# Uncharacterized protein (TNR), Bos taurus

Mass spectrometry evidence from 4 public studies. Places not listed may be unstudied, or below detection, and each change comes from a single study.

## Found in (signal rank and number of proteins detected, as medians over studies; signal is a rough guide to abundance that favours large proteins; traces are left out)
- cerebral cortex: no. 130 of 1200 (1 study)
- arcuate nucleus: no. 290 of 4300 (1 study)
- vitreous humor: no. 740 of 1200 (1 study)
- anterior pituitary: no. 1700 of 3800 (1 study)

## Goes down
- anterior pituitary gland of 21-week-old Angus heifer calves | high plane of nutrition vs moderate plane of nutrition | 2.1-fold (n=12)